Rhizobium favelukesii thuB (Inositol 2-dehydrogenase/D-chiro-inositol 3-dehydrogenase) [W6RDV4]

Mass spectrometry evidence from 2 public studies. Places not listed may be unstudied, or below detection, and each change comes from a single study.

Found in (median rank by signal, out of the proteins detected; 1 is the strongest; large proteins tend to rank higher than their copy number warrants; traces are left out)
  cultured cells — no. 280 of 3300 (1 study)

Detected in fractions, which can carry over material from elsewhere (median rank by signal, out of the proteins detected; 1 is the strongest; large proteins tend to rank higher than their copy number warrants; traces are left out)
  cultured cells, membranes — no. 450 of 2800 (1 study)

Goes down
  cytosolic protein fraction of Rhizobium favelukesii LPU83 cultures; acid stress (pH 4.6) vs neutral pH 7: 3.7× (n=3)